**Protein abundance in roots of Arabidopsis thaliana Col-0 seedlings grown on 1 mM nitrate [1-544 of 7621]**

Whole roots were collected from 11-day-old wild-type Arabidopsis thaliana (Col-0) seedlings grown on plates with 1 mM potassium nitrate. The roots from all seedlings on one plate were pooled, freeze-dried and digested, and the peptides were measured by label-free data-independent acquisition mass spectrometry.

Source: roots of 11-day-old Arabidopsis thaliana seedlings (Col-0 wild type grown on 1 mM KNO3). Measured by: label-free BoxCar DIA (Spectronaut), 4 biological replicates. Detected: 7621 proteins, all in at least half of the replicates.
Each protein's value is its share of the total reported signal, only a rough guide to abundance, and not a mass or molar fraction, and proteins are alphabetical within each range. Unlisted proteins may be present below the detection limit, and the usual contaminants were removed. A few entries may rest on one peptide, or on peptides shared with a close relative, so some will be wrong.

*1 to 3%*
Gene	Description
At1g07920	GTP binding Elongation factor Tu family protein
At5g02560	Probable histone H2A.4

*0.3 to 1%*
Gene	Description
AAC1	ADP,ATP carrier protein 1, mitochondrial
ARP1	Large ribosomal subunit protein uL3z
At1g04040	HAD superfamily%2C subfamily IIIB acid phosphatase
At1g07790	Histone H2B.1
At1g09640	Probable elongation factor 1-gamma 1
At1g26330	DNA binding protein
At1g75790	SKU5 similar 18
At2g07698	ATPase%2C F1 complex%2C alpha subunit protein
BGLU21	Beta-glucosidase 21
BGLU23	Beta-glucosidase 23
FBA8	Fructose-bisphosphate aldolase 8, cytosolic
GAPA1	Glyceraldehyde-3-phosphate dehydrogenase GAPA1, chloroplastic
GAPC2	Glyceraldehyde-3-phosphate dehydrogenase GAPC2, cytosolic
GRF4	14-3-3-like protein GF14 phi
MLP328	MLP-like protein 328
MLP34	MLP-like protein 34
MPT3	Mitochondrial phosphate carrier protein 3, mitochondrial
MS1	5-methyltetrahydropteroyltriglutamate--homocysteine methyltransferase 1
PLAT2	PLAT domain-containing protein 2
RPL18AB	Large ribosomal subunit protein eL20y
RPS13A	Small ribosomal subunit protein uS15z
RPS18A	Small ribosomal subunit protein uS13z/uS13y/uS13x
RPS3A	Small ribosomal subunit protein uS3z
RPS4A	Small ribosomal subunit protein eS4z
SAHH1	Adenosylhomocysteinase 1
SAM1	S-adenosylmethionine synthase 1
TGG4	Myrosinase 4
VHA-A	V-type proton ATPase catalytic subunit A

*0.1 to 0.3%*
Gene name	Protein name
4CL1	4-coumarate--CoA ligase 1
AAC2	ADP,ATP carrier protein 2, mitochondrial
AAC3	ADP,ATP carrier protein 3, mitochondrial
ABCG36	ABC transporter G family member 36
ACO1	Aconitate hydratase 1
ACO2	Aconitate hydratase 2, mitochondrial
ACR12	ACT domain-containing protein ACR12
ACT11	Actin-11
ACT8	Actin-8
AHA2	ATPase 2, plasma membrane-type
AIR12	Auxin-induced in root cultures protein 12
ALDH7B4	Aldehyde dehydrogenase family 7 member B4
ANN2	Annexin D2
APX1	L-ascorbate peroxidase 1, cytosolic
ARGAH1	Arginase 1, mitochondrial
ASP3	Aspartate aminotransferase 3, chloroplastic
ASP5	Aspartate aminotransferase, chloroplastic
AT1G03230	Eukaryotic aspartyl protease family protein
At1g04820	tubulin alpha-4 chain
At1g07660	Histone H4
At1g23190	Probable phosphoglucomutase, cytoplasmic 1
At1g24360	3-oxoacyl-[acyl-carrier-protein] reductase, chloroplastic
At1g58270	TRAF-like family protein
At2g30620	Histone H1.2
At2g31390	Probable fructokinase-1
At2g44790	Uclacyanin-2
At3g02880	Probable inactive receptor kinase At3g02880
At3g11710	Lysine--tRNA ligase, cytoplasmic
At3g13930	Dihydrolipoyllysine-residue acetyltransferase component 2 of pyruvate dehydrogenase complex, mitochondrial
At3g20370	TRAF-like family protein
At4g01037	Protein WHAT'S THIS FACTOR 1 homolog, chloroplastic
At4g15390	HXXXD-type acyl-transferase family protein
At4g15610	CASP-like protein 1D1
At4g23020	(thale cress) hypothetical protein
At4g34450	Coatomer subunit gamma
At5g07030	Eukaryotic aspartyl protease family protein
At5g08670	ATP synthase subunit beta-1, mitochondrial
At5g10160	Thioesterase superfamily protein
At5g16590	Probable inactive receptor kinase At5g16590
At5g19510	Elongation factor 1-beta 2
At5g23830	MD-2-related lipid recognition domain-containing protein
AT5G26260	TRAF-like family protein
ATP4	ATP synthase protein MI25
ATPC	ATP synthase subunit gamma, mitochondrial
BFRUCT3	Acid beta-fructofuranosidase 3, vacuolar
CAC2	Biotin carboxylase, chloroplastic
CAT3	Catalase-3
CCOAOMT1	Caffeoyl-CoA O-methyltransferase 1
CDC48E	Cell division control protein 48 homolog E
CHC2	Clathrin heavy chain 2
CICDH	Cytosolic isocitrate dehydrogenase [NADP]
COX2	Cytochrome c oxidase subunit 2
CPN60	Chaperonin CPN60, mitochondrial
CYP73A5	Trans-cinnamate 4-monooxygenase
DOX1	Alpha-dioxygenase 1
DRP1A	Phragmoplastin DRP1A
EIF4A1	Eukaryotic initiation factor 4A-1
ENO1	Enolase 1, chloroplastic
ENO2	Bifunctional enolase 2/transcriptional activator
FAD-OXR	Berberine bridge enzyme-like 22
FBA3	Fructose-bisphosphate aldolase 3, chloroplastic
FBA6	Fructose-bisphosphate aldolase 6, cytosolic
FLA7	Fasciclin-like arabinogalactan protein 7
GAD1	Glutamate decarboxylase 1
GRF10	14-3-3-like protein GF14 epsilon
GRF6	14-3-3-like protein G-BOX factor 14 lambda
GSTF10	Glutathione S-transferase F10
GSTF8	Glutathione S-transferase F8, chloroplastic
GSTF9	Glutathione S-transferase F9
GSTU19	Glutathione S-transferase U19
HSP70-1	Heat shock 70 kDa protein 1
HSP70-14	Heat shock 70 kDa protein 14
HSP70-6	Heat shock 70 kDa protein 6, chloroplastic
HSP90-3	Heat shock protein 90-3
HTR4	Histone H3.3
IDH6	Isocitrate dehydrogenase [NAD] catalytic subunit 6, mitochondrial
JAL16	Jacalin-related lectin 16
JAL34	Jacalin-related lectin 34
LACS4	Long chain acyl-CoA synthetase 4
LOS1	Elongation factor 2
MDAR1	Monodehydroascorbate reductase 1, peroxisomal
MDH1	Malate dehydrogenase 1, cytoplasmic
METK3	S-adenosylmethionine synthase 3
METK4	S-adenosylmethionine synthase 4
MFP2	Peroxisomal fatty acid beta-oxidation multifunctional protein MFP2
MLP329	MLP-like protein 329
MPPalpha1	Probable mitochondrial-processing peptidase subunit alpha-1, mitochondrial
NDK1	Nucleoside diphosphate kinase 1
NEAP3	Nuclear envelope-associated protein 3
NMT2	Phosphoethanolamine N-methyltransferase 2
PATL1	Patellin-1
PATL2	Patellin-2
PCAP1	Plasma membrane-associated cation-binding protein 1
PED1	3-ketoacyl-CoA thiolase 2, peroxisomal
PER3	Peroxidase 3
PGD1	6-phosphogluconate dehydrogenase, decarboxylating 1, chloroplastic
PGDH1	D-3-phosphoglycerate dehydrogenase 1, chloroplastic
RAN1	GTP-binding nuclear protein Ran-1
RER4	Protein RETICULATA-RELATED 4, chloroplastic
RGP1	UDP-arabinopyranose mutase 1
RHM1	Trifunctional UDP-glucose 4,6-dehydratase/UDP-4-keto-6-deoxy-D-glucose 3,5-epimerase/UDP-4-keto-L-rhamnose-reductase RHM1
RPL12B	Large ribosomal subunit protein uL11y
RPL13B	Large ribosomal subunit protein eL13z
RPL18B	Large ribosomal subunit protein eL18y
RPL22B	Large ribosomal subunit protein eL22z
RPL23A	Large ribosomal subunit protein uL14x/uL14z/uL14y
RPL27B	Large ribosomal subunit protein eL27y
RPL38A	Large ribosomal subunit protein eL38z/eL38y
RPL4A	Large ribosomal subunit protein uL4z
RPL7AA	Large ribosomal subunit protein eL8z
RPL7B	Large ribosomal subunit protein uL30y
RPL8A	Large ribosomal subunit protein uL2z
RPL9B	Large ribosomal subunit protein uL6z/uL6y
RPS15AA	Small ribosomal subunit protein uS8z/uS8w
RPS16A	Small ribosomal subunit protein uS9z
RPS27AB	Ubiquitin-ribosomal protein eS31y fusion protein
RPS6A	Small ribosomal subunit protein eS6z
RPS8A	Small ribosomal subunit protein eS8z
RPS9B	Small ribosomal subunit protein uS4z
SHM5	Serine hydroxymethyltransferase 5
THA2	Probable low-specificity L-threonine aldolase 2
TPS2	Probable alpha,alpha-trehalose-phosphate synthase [UDP-forming] 2
TSN1	Ribonuclease TUDOR 1
TUBB8	Tubulin beta-8 chain
UXS4	UDP-glucuronic acid decarboxylase 4
VDAC1	Mitochondrial outer membrane protein porin 1
VHA-B1	V-type proton ATPase subunit B1
VHA-C	V-type proton ATPase subunit C

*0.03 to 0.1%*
Symbol	Protein name
ABCB4	ABC transporter B family member 4
ACA8	Calcium-transporting ATPase 8, plasma membrane-type
ACC1	Acetyl-CoA carboxylase 1
ACCT2	Acetyl-CoA acetyltransferase 2
ACLA-1	ATP-citrate synthase alpha chain protein 1
ACLB-1	ATP-citrate synthase beta chain protein 1
ACO3	Aconitate hydratase 3, mitochondrial
ACX1	Peroxisomal acyl-coenzyme A oxidase 1
ACX3	Acyl-coenzyme A oxidase 3, peroxisomal
ADH2	Alcohol dehydrogenase class-3
ADK1	Adenosine kinase 1
ADNT1	Mitochondrial adenine nucleotide transporter ADNT1
AGAL3	Alpha-galactosidase 3
ALA11	Probable phospholipid-transporting ATPase 11
ALAAT1	Alanine aminotransferase 1, mitochondrial
ALDH2B4	Aldehyde dehydrogenase family 2 member B4, mitochondrial
ALDH2C4	Aldehyde dehydrogenase family 2 member C4
ANN1	Annexin D1
ANN4	Annexin D4
AP1M1	AP-1 complex subunit mu-1
APS3	ATP-sulfurylase 3, chloroplastic
ASP1	Aspartate aminotransferase, mitochondrial
At1g04170	eukaryotic translation initiation factor 2 gamma subunit
At1g06550	3-hydroxyisobutyryl-CoA hydrolase-like protein 5
At1g06760	Histone H1.1
At1g10590	Nucleic acid-binding%2C OB-fold-like protein
AT1G10630	ADP-ribosylation factor A1F
At1g14960	Polyketide cyclase/dehydrase and lipid transport superfamily protein
At1g22410	Class-II DAHP synthetase family protein
At1g22440	Alcohol dehydrogenase-like 2
At1g23170	transmembrane protein (Protein of unknown function DUF2359%2C transmembrane)
At1g27030	2-oxoadipate dioxygenase/decarboxylase
At1g29880	Glycine--tRNA ligase, mitochondrial 1
At1g30700	Berberine bridge enzyme-like 8
At1g41830	SKU5-similar 6
At1g47640	seven transmembrane domain protein
At1g51540	Galactose oxidase/kelch repeat superfamily protein
At1g52360	Coatomer subunit beta'-2
At1g53240	Malate dehydrogenase 1, mitochondrial
At1g55890	Small ribosomal subunit protein mS78 (rPPR3a)
At1g56190	Phosphoglycerate kinase 2, chloroplastic
At1g60710	Probable aldo-keto reductase 4
At1g62020	Coatomer subunit alpha-1
At1g65820	microsomal glutathione s-transferase
AT1G66410	calmodulin 4
At1g70730	Probable phosphoglucomutase, cytoplasmic 2
At1g76160	SKU5 similar 5
At1g78860	EP1-like glycoprotein 4
At2g20420	Succinate--CoA ligase [ADP-forming] subunit beta, mitochondrial
At2g21160	Translocon-associated protein subunit alpha
At2g21250	NAD(P)-linked oxidoreductase superfamily protein
At2g22230	Thioesterase superfamily protein
At2g35605	SWIB/MDM2 domain superfamily protein
At3g03100	Probable NADH dehydrogenase [ubiquinone] 1 alpha subcomplex subunit 12
At3g06035	Uncharacterized GPI-anchored protein At3g06035
At3g10570	cytochrome P450%2C family 77%2C subfamily A%2C polypeptide 6
At3g15090	GroES-like zinc-binding alcohol dehydrogenase family protein
At3g18240	Ribosomal protein S24/S35
At3g20920	translocation protein-like protein
At3g24170	Glutathione reductase, cytosolic
AT3G44100	MD-2-related lipid recognition domain-containing protein
At3g44330	M28 Zn-peptidase nicastrin
At3g47520	Malate dehydrogenase, chloroplastic
At3g52300	ATP synthase subunit d, mitochondrial
At3g52470	Late embryogenesis abundant (LEA) hydroxyproline-rich glycoprotein family
AT3G52500	Eukaryotic aspartyl protease family protein
At3g52990	Pyruvate kinase family protein
At3g53650	Histone H2B.8
AT3G53990	Adenine nucleotide alpha hydrolases-like superfamily protein
AT3G55200	Cleavage and polyadenylation specificity factor (CPSF) A subunit protein
At3g55410	2-oxoglutarate dehydrogenase%2C E1 component
At3g58610	Ketol-acid reductoisomerase, chloroplastic
At3g62360	Carbohydrate-binding-like fold
At4g10320	Isoleucine--tRNA ligase, cytoplasmic
At4g13180	NAD(P)-binding Rossmann-fold superfamily protein
AT4G14060	Polyketide cyclase/dehydrase and lipid transport superfamily protein
AT4G14420	HR-like lesion-inducing protein-like protein
At4g19880	Glutathione S-transferase family protein
At4g20440	small nuclear ribonucleoprotein associated protein B
At4g21105	cytochrome-c oxidase/ electron carrier
At4g21580	oxidoreductase%2C zinc-binding dehydrogenase family protein
At4g23590	Probable aminotransferase TAT4
At4g23680	Polyketide cyclase/dehydrase and lipid transport superfamily protein
At4g26220	Probable caffeoyl-CoA O-methyltransferase At4g26220
At4g26910	Dihydrolipoyllysine-residue succinyltransferase component of 2-oxoglutarate dehydrogenase complex 2, mitochondrial
At4g31480	Coatomer subunit beta-1
At4g33360	NAD(P)-binding Rossmann-fold superfamily protein
At5g03610	GDSL esterase/lipase At5g03610
At5g08530	NADH dehydrogenase [ubiquinone] flavoprotein 1, mitochondrial
AT5G08570	Pyruvate kinase family protein
At5g11560	catalytics
At5g11770	NADH dehydrogenase [ubiquinone] iron-sulfur protein 7, mitochondrial
At5g13450	ATP synthase subunit O, mitochondrial
At5g20950	Glycosyl hydrolase family protein
At5g25754	RNA polymerase I-associated factor PAF67
At5g26710	Glutamate--tRNA ligase, cytoplasmic
At5g27470	Serine--tRNA ligase, cytoplasmic
At5g38020	S-adenosyl-L-methionine-dependent methyltransferases superfamily protein
At5g39410	Probable mitochondrial saccharopine dehydrogenase-like oxidoreductase At5g39410
At5g44380	Berberine bridge enzyme-like 24
At5g46900	Bifunctional inhibitor/lipid-transfer protein/seed storage 2S albumin superfamily protein
AT5G47950	HXXXD-type acyl-transferase family protein
At5g51220	ubiquinol-cytochrome C chaperone family protein
At5g55610	isopentenyl-diphosphate delta-isomerase
AT5G56350	Pyruvate kinase family protein
At5g59210	myosin heavy chain-like protein
At5g61310	Probable cytochrome c oxidase subunit 5C-3
At5g63940	kinase with adenine nucleotide alpha hydrolases-like domain-containing protein
ATS3A	Embryo-specific protein ATS3A
AVP1	Pyrophosphate-energized vacuolar membrane proton pump 1
B1L	Protein BYPASS1-LIKE
BAM6	Beta-amylase 6
BGLU15	Beta-glucosidase 15
BGLU22	Beta-glucosidase 22
BIO3-BIO1	Bifunctional dethiobiotin synthetase/7,8-diamino-pelargonic acid aminotransferase, mitochondrial
BIP1	Heat shock 70 kDa protein BIP1
BIP2	Heat shock 70 kDa protein BIP2
BIR2	Inactive LRR receptor-like serine/threonine-protein kinase BIR2
BXL7	Probable beta-D-xylosidase 7
CAD4	Cinnamyl alcohol dehydrogenase 4
CAT2	Catalase-2
CCT1	T-complex protein 1 subunit alpha
CCT3	T-complex protein 1 subunit gamma
CCT4	T-complex protein 1 subunit delta
CCT6A	T-complex protein 1 subunit zeta 1
CCT8	T-complex protein 1 subunit theta
CEP2	KDEL-tailed cysteine endopeptidase CEP2
CLB	Calcium-dependent lipid-binding protein
CLPC2	Chaperone protein ClpC2, chloroplastic
CNX1	Calnexin homolog 1
CPK3	Calcium-dependent protein kinase 3
CPN60A1	Chaperonin 60 subunit alpha 1, chloroplastic
CRT1	Calreticulin-1
CSY4	Citrate synthase 4, mitochondrial
CTIMC	Triosephosphate isomerase, cytosolic
CYP18-3	Peptidyl-prolyl cis-trans isomerase CYP18-3
CYP18-4	Peptidyl-prolyl cis-trans isomerase CYP18-4
CYP19-1	Peptidyl-prolyl cis-trans isomerase CYP19-1
CYP19-4	Peptidyl-prolyl cis-trans isomerase CYP19-4
CYP51G1	Sterol 14-demethylase
CYP71A16	Cytochrome P450 71A16
CYP71B11	Cytochrome P450 71B11
CYP98A3	Cytochrome P450 98A3
DEGP4	Protease Do-like 4, mitochondrial
DHAD	Dihydroxy-acid dehydratase, chloroplastic
DHQS	3-dehydroquinate synthase, chloroplastic
DIM	Delta(24)-sterol reductase
DIR20	Dirigent protein 20
DIT1	Dicarboxylate transporter 1, chloroplastic
DJ1A	Protein DJ-1 homolog A
DJ1E	DJ-1 protein homolog E
DRP1C	Phragmoplastin DRP1C
DTC	Mitochondrial dicarboxylate/tricarboxylate transporter DTC
EBP1	ERBB-3 BINDING PROTEIN 1
EFTS	Elongation factor Ts, mitochondrial
EIF4A3	Eukaryotic initiation factor 4A-III homolog
ELF5A-2	Eukaryotic translation initiation factor 5A-2
EMB1144	Chorismate synthase, chloroplastic
EMB1467	NADH dehydrogenase [ubiquinone] iron-sulfur protein 1, mitochondrial
ENODL14	Early nodulin-like protein 14
ENODL15	Early nodulin-like protein 15
ENT1	Equilibrative nucleotide transporter 1
ERF1-2	Eukaryotic peptide chain release factor subunit 1-2
FACT	Fatty alcohol:caffeoyl-CoA acyltransferase
FBA1	Fructose-bisphosphate aldolase 1, chloroplastic
FKBP62	Peptidyl-prolyl cis-trans isomerase FKBP62
FQR1	NAD(P)H dehydrogenase (quinone) FQR1
FUM1	Fumarate hydratase 1, mitochondrial
GAD2	Glutamate decarboxylase 2
GAPC1	Glyceraldehyde-3-phosphate dehydrogenase GAPC1, cytosolic
GAPCP1	Glyceraldehyde-3-phosphate dehydrogenase GAPCP1, chloroplastic
GDH2	Glutamate dehydrogenase 2
GDI2	Guanosine nucleotide diphosphate dissociation inhibitor 2
GGP1	Gamma-glutamyl peptidase 1
GH3.17	Indole-3-acetic acid-amido synthetase GH3.17
GLDP1	Glycine dehydrogenase (decarboxylating) 1, mitochondrial
GLL22	GDSL esterase/lipase 22
GLL23	Inactive GDSL esterase/lipase-like protein 23
GLN2	Glutamine synthetase, chloroplastic/mitochondrial
GLP4	Germin-like protein subfamily 2 member 1
GLPK	Glycerol kinase
GLU2	Ferredoxin-dependent glutamate synthase 2, chloroplastic
GLX1	Lactoylglutathione lyase GLX1
GPX2	Probable glutathione peroxidase 2
GRF7	14-3-3-like protein GF14 nu
GRF9	14-3-3-like protein GF14 mu
GSH3	Probable glutamate dehydrogenase 3
GSTU26	Glutathione S-transferase U26
HACL	2-hydroxyacyl-CoA lyase
HIR3	Hypersensitive-induced response protein 3
HSFA1D	Heat stress transcription factor A-1d
HSP70-10	Heat shock 70 kDa protein 10, mitochondrial
HSP70-17	Heat shock 70 kDa protein 17
HSP70-9	Heat shock 70 kDa protein 9, mitochondrial
HSP90-7	Endoplasmin homolog
IBI1	Aspartate--tRNA ligase 2, cytoplasmic
IDH1	Isocitrate dehydrogenase [NAD] regulatory subunit 1, mitochondrial
IGMT1	Indole glucosinolate O-methyltransferase 1
IPMS1	2-isopropylmalate synthase 1, chloroplastic
JAL35	Jacalin-related lectin 35
KPNB1	Importin subunit beta-1
LAC7	Laccase-7
LKHA4	Leucine aminopeptidase
LPD1	Dihydrolipoyl dehydrogenase 1, mitochondrial
MDAR5	Monodehydroascorbate reductase, chloroplastic/mitochondrial
MDN1	Midasin
MED17	Mediator of RNA polymerase II transcription subunit 17
MIRO1	Mitochondrial Rho GTPase 1
MMT1	Methionine S-methyltransferase
MOD1	Enoyl-[acyl-carrier-protein] reductase [NADH], chloroplastic
MPPbeta	Probable mitochondrial-processing peptidase subunit beta, mitochondrial
MS2	5-methyltetrahydropteroyltriglutamate--homocysteine methyltransferase 2
MTHFR1	Methylenetetrahydrofolate reductase (NADH) 1
MTHFR2	Methylenetetrahydrofolate reductase (NADH) 2
NAD-ME2	NAD-dependent malic enzyme 2, mitochondrial
NAD7	NADH dehydrogenase [ubiquinone] iron-sulfur protein 2
NAI2	TSA1-like protein
ND1	NADH-ubiquinone oxidoreductase chain 1
NDB2	External alternative NAD(P)H-ubiquinone oxidoreductase B2, mitochondrial
NDPK3	Nucleoside diphosphate kinase III, chloroplastic/mitochondrial
NIA2	Nitrate reductase [NADH] 2
NIR1	Ferredoxin--nitrite reductase, chloroplastic
NIT1	Nitrilase 1
NMT1	Phosphoethanolamine N-methyltransferase 1
NOC4	Protein NUCLEOLAR COMPLEX ASSOCIATED 4
NQR	NADPH:quinone oxidoreductase
NRS/ER	Bifunctional dTDP-4-dehydrorhamnose 3,5-epimerase/dTDP-4-dehydrorhamnose reductase
NSP1	Thiohydroximate-O-sulfate sulfur/sulfate-lyase (nitrile-forming) NSP1
NUCL1	Nucleolin 1
OEP163	Outer envelope pore protein 16-3, chloroplastic/mitochondrial
OST1A	Dolichyl-diphosphooligosaccharide--protein glycosyltransferase subunit 1A
OST48	Dolichyl-diphosphooligosaccharide--protein glycosyltransferase 48 kDa subunit
P5CSB	Delta-1-pyrroline-5-carboxylate synthase B
PAA1	Proteasome subunit alpha type-6-A
PAA2	Proteasome subunit alpha type-6-B
PAB2	Polyadenylate-binding protein 2
PAD1	Proteasome subunit alpha type-7-A
PAE1	Proteasome subunit alpha type-5-A
PAG1	Proteasome subunit alpha type-3
PAT	Bifunctional aspartate aminotransferase and glutamate/aspartate-prephenate aminotransferase
PATL3	Patellin-3
PBB1	Proteasome subunit beta type-7-A
PBF1	Proteasome subunit beta type-1
PBP1	PYK10-binding protein 1
PCNA	Proliferating cellular nuclear antigen 1
PDH2	Pyruvate dehydrogenase E1 component subunit beta-1, mitochondrial
PDIL1-1	Protein disulfide isomerase-like 1-1
PDIL1-4	Protein disulfide isomerase-like 1-4
PDX13	Pyridoxal 5'-phosphate synthase subunit PDX1.3
PER23	Peroxidase 23
PER30	Peroxidase 30
PER34	Peroxidase 34
PER37	Peroxidase 37
PER39	Peroxidase 39
PER57	Peroxidase 57
PFK3	ATP-dependent 6-phosphofructokinase 3
PFP-ALPHA1	Pyrophosphate--fructose 6-phosphate 1-phosphotransferase subunit alpha 1
PGI1	Glucose-6-phosphate isomerase 1, chloroplastic
PGK3	Phosphoglycerate kinase 3, cytosolic
PGM1	2,3-bisphosphoglycerate-independent phosphoglycerate mutase 1
PGM2	Probable 2,3-bisphosphoglycerate-independent phosphoglycerate mutase 2
PIN1	Peptidyl-prolyl cis-trans isomerase Pin1
PIP2-2	Aquaporin PIP2-2
PIP2-4	Probable aquaporin PIP2-4
PLAT1	PLAT domain-containing protein 1
PME18	Pectinesterase/pectinesterase inhibitor 18
PME3	Pectinesterase/pectinesterase inhibitor 3
PMM	Phosphomannomutase
POT13	Potassium transporter 13
POT3	Potassium transporter 3
PP2AA1	Serine/threonine-protein phosphatase 2A 65 kDa regulatory subunit A alpha isoform
PPC1	Phosphoenolpyruvate carboxylase 1
PPC3	Phosphoenolpyruvate carboxylase 3
PPI1	Proton pump-interactor 1
PRXIIE	Peroxiredoxin-2E, chloroplastic
PUMP1	Mitochondrial uncoupling protein 1
PXM16	Insulin-degrading enzyme-like 1, peroxisomal
PYL1	Abscisic acid receptor PYL1
RABA1B	Ras-related protein RABA1b
RABA2D	Ras-related protein RABA2d
RABG3A	Ras-related protein RABG3a
RABH1B	Ras-related protein RABH1b
RACK1A	Small ribosomal subunit protein RACK1z
RACK1B	Small ribosomal subunit protein RACK1y
RALF23	Rapid alkalinization factor 23
RBG8	Glycine-rich RNA-binding protein 8
RDR6	RNA-dependent RNA polymerase 6
RFNR2	Ferredoxin--NADP reductase, root isozyme 2, chloroplastic
RGP2	UDP-arabinopyranose mutase 2
RH37	DEAD-box ATP-dependent RNA helicase 37
RHM2	Trifunctional UDP-glucose 4,6-dehydratase/UDP-4-keto-6-deoxy-D-glucose 3,5-epimerase/UDP-4-keto-L-rhamnose-reductase RHM2
RPL10A	Large ribosomal subunit protein uL16z
RPL10C	Large ribosomal subunit protein uL16x
RPL11A	Large ribosomal subunit protein uL5z
RPL14B	Large ribosomal subunit protein eL14y
RPL22C	Large ribosomal subunit protein eL22y
RPL23AA	Large ribosomal subunit protein uL23z
RPL24B	Large ribosomal subunit protein eL24y
RPL30A	Large ribosomal subunit protein eL30z
RPL34A	Large ribosomal subunit protein eL34z
RPL35B	Large ribosomal subunit protein uL29y
RPL37AC	Large ribosomal subunit protein eL43y
RPL4D	Large ribosomal subunit protein uL4y
RPL5A	Large ribosomal subunit protein uL18z
RPL6C	Large ribosomal subunit protein eL6x
RPL7C	Large ribosomal subunit protein uL30x
RPL7D	Large ribosomal subunit protein uL30w
RPN11	26S proteasome non-ATPase regulatory subunit 14 homolog
RPN2A	26S proteasome non-ATPase regulatory subunit 1 homolog A
RPN3A	26S proteasome non-ATPase regulatory subunit 3 homolog A
RPN5A	26S proteasome non-ATPase regulatory subunit 12 homolog A
RPN6	26S proteasome non-ATPase regulatory subunit 11 homolog
RPN7	26S proteasome non-ATPase regulatory subunit 6 homolog
RPN9A	26S proteasome non-ATPase regulatory subunit 13 homolog A
RPS10C	Small ribosomal subunit protein eS10x
RPS12A	Small ribosomal subunit protein eS12z
RPS14A	Small ribosomal subunit protein uS11z
RPS15AD	Small ribosomal subunit protein uS8x
RPS16B	Small ribosomal subunit protein uS9y
RPS19B	Small ribosomal subunit protein eS19y
RPS24B	Small ribosomal subunit protein eS24y
RPS27A	Small ribosomal subunit protein eS27z
RPS2B	Small ribosomal subunit protein uS5y/uS5u/uS5v
RPS30A	Small ribosomal subunit protein eS30z/eS30y/eS30x
RPS3AB	Small ribosomal subunit protein eS1y
RPS5A	Small ribosomal subunit protein uS7z
RPS7A	Small ribosomal subunit protein eS7z
RPS7C	Small ribosomal subunit protein eS7x
RPSaA	Small ribosomal subunit protein uS2z
RPT1A	26S proteasome regulatory subunit 7 homolog A
RPT3	26S proteasome regulatory subunit 6B homolog
RPT6A	26S proteasome regulatory subunit 8 homolog A
RTNLB2	Reticulon-like protein B2
RTNLB3	Reticulon-like protein B3
SBT2.1	Subtilisin-like protease SBT2.1
SBT4.12	Subtilisin-like protease SBT4.12
SCAMP3	Secretory carrier-associated membrane protein 3
SCPL49	Serine carboxypeptidase-like 49
SDH1-1	Succinate dehydrogenase [ubiquinone] flavoprotein subunit 1, mitochondrial
SDR3a	Short-chain dehydrogenase reductase 3a
SEC6	Exocyst complex component SEC6
SHM2	Serine hydroxymethyltransferase 2, mitochondrial
SHM3	Serine hydroxymethyltransferase 3, chloroplastic
SHM4	Serine hydroxymethyltransferase 4
SIR	Assimilatory sulfite reductase (ferredoxin), chloroplastic
SOT8	Cytosolic sulfotransferase 8
SOX	Sulfite oxidase
SPS2	Probable sucrose-phosphate synthase 2
SSL12	Protein STRICTOSIDINE SYNTHASE-LIKE 12
SUS5	Sucrose synthase 5
SYNC1	Asparagine--tRNA ligase, cytoplasmic 1
SYP71	Syntaxin-71
SYT1	Synaptotagmin-1
TCTP1	Translationally-controlled tumor protein 1
THFS	Formate--tetrahydrofolate ligase
TIF3A1	Eukaryotic translation initiation factor 3 subunit A
TIP2-1	Aquaporin TIP2-1
TKL-1	Transketolase-1, chloroplastic
TMN12	Transmembrane 9 superfamily member 12
TMN2	Transmembrane 9 superfamily member 2
TMN3	Transmembrane 9 superfamily member 3
TOR	Serine/threonine-protein kinase TOR
TPP2	Tripeptidyl-peptidase 2
TPS7	Probable alpha,alpha-trehalose-phosphate synthase [UDP-forming] 7
TRN1	Transportin-1
TRX3	Thioredoxin H3
TSB2	Tryptophan synthase beta chain 2, chloroplastic
TUBB9	Tubulin beta-9 chain
UBA1	Ubiquitin-activating enzyme E1 1
UBP6	Ubiquitin carboxyl-terminal hydrolase 6
UEV1C	Ubiquitin-conjugating enzyme E2 variant 1C
UGD2	UDP-glucose 6-dehydrogenase 2
UGP1	UTP--glucose-1-phosphate uridylyltransferase 1
UGP3	UTP--glucose-1-phosphate uridylyltransferase 3, chloroplastic
UGT72B1	UDP-glycosyltransferase 72B1
VEP1	3-oxo-Delta(4,5)-steroid 5-beta-reductase
VHA-a3	V-type proton ATPase subunit a3
VHA-D	V-type proton ATPase subunit D
VHA-E1	V-type proton ATPase subunit E1
VHA-H	V-type proton ATPase subunit H
VPS2.1	Vacuolar protein sorting-associated protein 2 homolog 1
VSR4	Vacuolar-sorting receptor 4
XYL1	Alpha-xylosidase 1
YchF1	Obg-like ATPase 1
YKT61	VAMP-like protein YKT61
YMF19	ATP synthase protein YMF19

Translation factors, ribosomal proteins and glycolytic enzymes such as cytosolic GAPDH and aldolase sit near the top, as expected for a growing tissue. Root-characteristic defence proteins also rank highly, including the ER-body beta-glucosidases BGLU21 and BGLU23, the root myrosinase TGG4 and several MLP-like proteins.